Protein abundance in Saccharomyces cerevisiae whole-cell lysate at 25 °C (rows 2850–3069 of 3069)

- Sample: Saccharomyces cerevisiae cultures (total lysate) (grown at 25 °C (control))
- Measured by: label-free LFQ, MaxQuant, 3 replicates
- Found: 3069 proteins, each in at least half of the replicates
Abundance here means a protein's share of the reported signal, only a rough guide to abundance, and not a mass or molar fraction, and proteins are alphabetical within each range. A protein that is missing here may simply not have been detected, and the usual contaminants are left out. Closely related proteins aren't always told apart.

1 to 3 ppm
- ADD37 (Alpha1-proteinase inhibitor-degradation deficient protein 37) [Q03233]
- ADI1 (Acireductone dioxygenase) [Q03677]
- AFT1 (Iron-regulated transcriptional activator AFT1) [P22149]
- AIM29 (Altered inheritance rate of mitochondria protein 29) [P36154]
- ALB1 (Ribosome biogenesis protein ALB1) [P47019]
- ALG8 (Dolichyl pyrophosphate Glc1Man9GlcNAc2 alpha-1,3-glucosyltransferase) [P40351]
- APM2 (Adaptin medium chain homolog APM2) [P38700]
- APM4 (AP-2 complex subunit mu) [Q99186]
- ART5 (Arrestin-related trafficking adapter 5) [P53244]
- BNI1 (Protein BNI1) [P41832]
- BNI4 (Protein BNI4) [P53858]
- BPT1 (Bile pigment transporter 1) [P14772]
- BUD9 (Bud site selection protein 9) [P53226]
- CAF120 (CCR4-NOT transcriptional complex subunit CAF120) [P53836]
- CCM1 (Mitochondrial 15S rRNA processing factor CCM1) [P48237]
- CFT1 (Protein CFT1) [Q06632]
- CHS1 (Chitin synthase 1) [P08004]
- CNM67 (Chaotic nuclear migration protein 67) [P53865]
- CSN12 (Cop9 signalosome complex subunit 12) [P47130]
- CUE1 (Coupling of ubiquitin conjugation to ER degradation protein 1) [P38428]
- CWC22 (Pre-mRNA-splicing factor CWC22) [P53333]
- DAL81 (Transcriptional activator protein DAL81) [P21657]
- DAS1 (F-box protein DAS1) [P47005]
- DBF2 (Cell cycle protein kinase DBF2) [P22204]
- DBF20 (Serine/threonine-protein kinase DBF20) [P32328]
- DDP1 (Diphosphoinositol polyphosphate phosphohydrolase DDP1) [Q99321]
- DNF2 (Phospholipid-transporting ATPase DNF2) [Q12675]
- DUN1 (DNA damage response protein kinase DUN1) [P39009]
- ECM21 (Protein ECM21) [P38167]
- ECM31 (3-methyl-2-oxobutanoate hydroxymethyltransferase) [P38122]
- EFM2 (Protein-lysine N-methyltransferase EFM2) [P38347]
- EKI1 (Ethanolamine kinase) [Q03764]
- ELP6 (Elongator complex protein 6) [Q04868]
- ERV29 (ER-derived vesicles protein ERV29) [P53337]
- FAD1 (Flavin adenine dinucleotide synthase) [P38913]
- FIP1 (Pre-mRNA polyadenylation factor FIP1) [P45976]
- FMP40 (Protein adenylyltransferase SelO, mitochondrial) [Q08968]
- FSH3 (Family of serine hydrolases 3) [Q99369]
- FYV8 (Protein FYV8) [P46949]
- GAA1 (GPI transamidase component GAA1) [P39012]
- GCR2 (Glycolytic genes transcriptional activator GCR2) [Q01722]
- GEP3 (Genetic interactor of prohibitins 3, mitochondrial) [Q08622]
- GID7 (GID complex subunit 7) [P25569]
- GIP3 (GLC7-interacting protein 3) [Q03016]
- GYP6 (GTPase-activating protein GYP6) [P32806]
- GYP7 (GTPase-activating protein GYP7) [P48365]
- HPC2 (Histone promoter control protein 2) [Q01448]
- IRS4 (Increased rDNA silencing protein 4) [P36115]
- KAR3 (Kinesin-like protein KAR3) [P17119]
- LAG2 (Cullin-associated NEDD8-dissociated protein 1 homolog) [Q92325]
- LAM6 (Membrane-anchored lipid-binding protein LAM6) [Q08001]
- LAS1 (Protein LAS1) [P36146]
- LST8 (Target of rapamycin complex subunit LST8) [P41318]
- LYP1 (Lysine-specific permease) [P32487]
- MED8 (Mediator of RNA polymerase II transcription subunit 8) [P38304]
- MIC26 (MICOS subunit MIC26) [P50087]
- MIX17 (Mitochondrial intermembrane space cysteine motif-containing protein MIX17) [Q03667]
- MMS1 (E3 ubiquitin-protein ligase linker protein MMS1) [Q06211]
- MPD1 (Protein disulfide-isomerase MPD1) [Q12404]
- MPS3 (Spindle pole body assembly component MPS3) [P47069]
- MRP17 (Small ribosomal subunit protein bS6m) [P28778]
- MRPL11 (Large ribosomal subunit protein uL10m) [P36521]
- MSB2 (Signaling mucin MSB2) [P32334]
- MSS4 (Phosphatidylinositol 4-phosphate 5-kinase MSS4) [P38994]
- MTC5 (Maintenance of telomere capping protein 5) [Q03897]
- MXR2 (Peptide methionine sulfoxide reductase 2) [P25566]
- NGG1 (SAGA complex subunit NGG1) [P32494]
- NNR2 (ATP-dependent (S)-NAD(P)H-hydrate dehydratase) [P36059]
- NOP16 (Nucleolar protein 16) [P40007]
- NST1 (Stress response protein NST1) [P53935]
- NUF2 (Kinetochore protein NUF2) [P33895]
- OCT1 (Mitochondrial intermediate peptidase) [P35999]
- OPT1 (Oligopeptide transporter 1) [P40897]
- ORC6 (Origin recognition complex subunit 6) [P38826]
- PCL8 (PHO85 cyclin-8) [Q08966]
- PEX15 (Peroxisomal membrane protein PEX15) [Q08215]
- PFA3 (Palmitoyltransferase PFA3) [P42836]
- PFK26 (6-phosphofructo-2-kinase 1) [P40433]
- PGC1 (Phosphatidylglycerol phospholipase C) [Q08959]
- PIR1 (Cell wall mannoprotein PIR1) [Q03178]
- PLB2 (Lysophospholipase 2) [Q03674]
- POF1 (Nicotinamide mononucleotide adenylyltransferase) [P25576]
- POM34 (Nucleoporin POM34) [Q12445]
- PSR2 (Probable phosphatase PSR2) [Q07949]
- REX3 (RNA exonuclease 3) [Q12090]
- RFT1 (Man(5)GlcNAc(2)-PP-dolichol translocation protein RFT1) [P38206]
- RHO4 (GTP-binding protein RHO4) [Q00246]
- RIM1 (Single-stranded DNA-binding protein RIM1, mitochondrial) [P32445]
- RKM2 (Ribosomal lysine N-methyltransferase 2) [Q03942]
- RPL24B (Large ribosomal subunit protein eL24B) [P24000]
- RPL26B (Large ribosomal subunit protein uL24B) [P53221]
- RRP43 (Exosome complex component RRP43) [P25359]
- RSM25 (Small ribosomal subunit protein mS23) [P40496]
- SBE22 (Protein SBE22) [P38814]
- SDH7 (Succinate dehydrogenase assembly factor 3, mitochondrial) [Q04401]
- SEC72 (Translocation protein SEC72) [P39742]
- SED4 (Putative guanine nucleotide-exchange factor SED4) [P25365]
- SEG2 (Eisosome protein SEG2) [P34250]
- SPO14 (Phospholipase D1) [P36126]
- SRP40 (Suppressor protein SRP40) [P32583]
- SRY1 (L-threo-3-hydroxyaspartate ammonia-lyase) [P36007]
- SSA3 (Heat shock protein SSA3) [P09435]
- SSN2 (Mediator of RNA polymerase II transcription subunit 13) [P38931]
- SSO1 (Protein SSO1) [P32867]
- STB1 (Protein STB1) [P42845]
- STE2 (Pheromone alpha factor receptor) [D6VTK4]
- STE5 (Protein STE5) [P32917]
- STE6 (Alpha-factor-transporting ATPase) [P12866]
- TAP42 (Type 2A phosphatase-associated protein 42) [Q04372]
- TIM10 (Mitochondrial import inner membrane translocase subunit TIM10) [P87108]
- TRM12 (tRNA wybutosine-synthesizing protein 2) [Q04235]
- URK1 (Uridine kinase) [P27515]
- UTH1 (Probable secreted beta-glucosidase UTH1) [P36135]
- VAC7 (Vacuolar segregation protein 7) [P53950]
- VPS16 (Vacuolar protein sorting-associated protein 16) [Q03308]
- VPS34 (Phosphatidylinositol 3-kinase VPS34) [P22543]
- VPS8 (Vacuolar protein sorting-associated protein 8) [P39702]
- YAK1 (Dual specificity protein kinase YAK1) [P14680]
- YBL086C (Uncharacterized protein YBL086C) [P38177]
- YCG1 (Condensin complex subunit 3) [Q06680]
- YCS4 (Condensin complex subunit 1) [Q06156]
- YDR248C (Probable gluconokinase) [Q03786]
- YDR415C (Probable aminopeptidase YDR415C) [Q04033]
- YDR514C (Uncharacterized protein YDR514C) [Q04408]
- YIL161W (Uncharacterized protein YIL161W) [P40449]
- YJL016W (Uncharacterized protein YJL016W) [P47072]
- YKL063C (Uncharacterized protein YKL063C) [P35725]
- YLL056C (Uncharacterized protein YLL056C) [Q12177]
- YMC2 (Carrier protein YMC2, mitochondrial) [P38087]
- YML020W (Uncharacterized protein YML020W) [Q03722]
- YNL194C (Uncharacterized plasma membrane protein YNL194C) [P40169]
- YRF1-6/YRF1-7/YRF1-3/… (Y' element ATP-dependent helicase protein 1 copy 6) [P53819]

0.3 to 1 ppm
- AHC1 (Protein AHC1) [Q12433]
- ASI1 (ERAD-associated E3 ubiquitin-protein ligase ASI1) [P54074]
- ATG20 (Autophagy-related protein 20) [Q07528]
- BCD1 (Box C/D snoRNA protein 1) [P38772]
- BEM3 (GTPase-activating protein BEM3) [P32873]
- BUD21 (U3 small nucleolar RNA-associated protein 16) [Q08492]
- BUD31 (Pre-mRNA-splicing factor BUD31) [P25337]
- BUD4 (Bud site selection protein 4) [P47136]
- CDC13 (Cell division control protein 13) [P32797]
- COX13 (Cytochrome c oxidase subunit 13, mitochondrial) [P32799]
- CTF3 (Inner kinetochore subunit CTF3) [Q12748]
- CWC25 (Pre-mRNA-splicing factor CWC25) [P53854]
- DMA1 (E3 ubiquitin-protein ligase DMA1) [P38823]
- DPH1 (2-(3-amino-3-carboxypropyl)histidine synthase subunit 1) [P40487]
- DSC2 (DSC E3 ubiquitin ligase complex subunit 2) [Q08232]
- DTD1 (D-aminoacyl-tRNA deacylase) [Q07648]
- ECT1 (Ethanolamine-phosphate cytidylyltransferase) [P33412]
- ERP5 (Protein ERP5) [P38819]
- FAF1 (Protein FAF1) [P40546]
- GAL11 (Mediator of RNA polymerase II transcription subunit 15) [P19659]
- GCN5 (Histone acetyltransferase GCN5) [Q03330]
- GIS2 (Zinc finger protein GIS2) [P53849]
- GTS1 (Protein GTS1) [P40956]
- HMG1 (3-hydroxy-3-methylglutaryl-coenzyme A reductase 1) [P12683]
- HST2 (NAD-dependent protein deacetylase HST2) [P53686]
- KIN4 (Serine/threonine-protein kinase KIN4) [Q01919]
- LOT5 (Protein LOT5) [P34234]
- MBF1 (Multiprotein-bridging factor 1) [O14467]
- MDR1 (GTPase-activating protein GYP2) [P53258]
- MMR1 (Mitochondrial MYO2 receptor-related protein 1) [Q06324]
- MOD5 (tRNA dimethylallyltransferase) [P07884]
- MRPS28 (Small ribosomal subunit protein uS15m) [P21771]
- NCS6 (Cytoplasmic tRNA 2-thiolation protein 1) [P53088]
- NEO1 (Phospholipid-transporting ATPase NEO1) [P40527]
- NUD1 (Protein NUD1) [P32336]
- OXR1 (Oxidation resistance protein 1) [Q08952]
- PFF1 (Vacuolar membrane protease) [P38244]
- PLB3 (Lysophospholipase 3) [Q08108]
- POL32 (DNA polymerase delta subunit 3) [P47110]
- POR2 (Non-selective voltage-gated ion channel 2) [P40478]
- PRP11 (Pre-mRNA-splicing factor PRP11) [Q07350]
- RMD5 (E3 ubiquitin-protein ligase RMD5) [Q12508]
- RNH70 (RNA exonuclease 1) [P53331]
- RPL34A/RPL34B (Large ribosomal subunit protein eL34A) [P87262]
- SNF11 (Transcription regulatory protein SNF11) [P38956]
- SPC72 (Gamma tubulin complex adapter SPC72) [P39723]
- SYF2 (Pre-mRNA-splicing factor SYF2) [P53277]
- TGL1 (Sterol esterase TGL1) [P34163]
- TOD6 (Transcriptional regulatory protein TOD6) [P34219]
- TPO1 (Polyamine transporter 1) [Q07824]
- TUL1 (Transmembrane E3 ubiquitin-protein ligase 1) [P36096]
- TVP18 (Golgi apparatus membrane protein TVP18) [Q04767]
- XKS1 (Xylulose kinase) [P42826]
- YBP1 (YAP1-binding protein 1) [P38315]
- YBR220C (Uncharacterized membrane protein YBR220C) [P38318]
- YGR021W (Probable transcriptional regulatory protein HAH1) [P53212]
- YGR053C (Uncharacterized protein YGR053C) [P53234]
- YIF1 (Protein transport protein YIF1) [P53845]
- YPR084W (Uncharacterized protein YPR084W) [Q06821]
- ZRG8 (Zinc-regulated protein 8) [P40021]

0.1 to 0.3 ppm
- ATP15 (ATP synthase subunit epsilon, mitochondrial) [P21306]
- ATX1 (Copper chaperone ATX1) [P38636]
- CYC1 (Cytochrome c isoform 1) [P00044]
- ERP4 (Protein ERP4) [Q12450]
- GIM4 (Prefoldin subunit 2) [P40005]
- GPI11 (Glycosylphosphatidylinositol anchor biosynthesis protein 11) [Q06636]
- GTR1 (GTP-binding protein GTR1) [Q00582]
- HIT1 (Protein HIT1) [P46973]
- IES3 (Ino eighty subunit 3) [Q12345]
- MRPL22 (Large ribosomal subunit protein uL22m) [P53881]
- NSE1 (Non-structural maintenance of chromosomes element 1) [Q07913]
- PET54 (Protein PET54) [P10834]
- RCF2 (Respiratory supercomplex factor 2, mitochondrial) [P53721]
- RPM2 (Ribonuclease P protein component, mitochondrial) [Q02773]
- RPS29A (Small ribosomal subunit protein uS14A) [P41057]
- RPS29B (Small ribosomal subunit protein uS14B) [P41058]
- TAD2 (tRNA-specific adenosine deaminase subunit TAD2) [P47058]
- TMA23 (Protein TMA23) [Q03525]
- YET3 (Endoplasmic reticulum transmembrane protein 3) [Q07451]
- YJL133C-A (Uncharacterized protein YJL133C-A) [Q3E7A3]
- YPL067C (Uncharacterized protein YPL067C) [Q02754]
- YSP2 (Membrane-anchored lipid-binding protein YSP2) [Q06681]

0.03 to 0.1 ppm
- HBT1 (Protein HBT1) [Q07653]
- NSE3 (Non-structural maintenance of chromosome element 3) [Q05541]
- VPS71 (Vacuolar protein sorting-associated protein 71) [Q03433]
- YEL1 (Guanine-nucleotide exchange factor YEL1) [P34225]

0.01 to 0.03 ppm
- RPL42B/RPL42A (Large ribosomal subunit protein eL42B) [P0CX28]
- YGL185C (Putative 2-hydroxyacid dehydrogenase YGL185C) [P53100]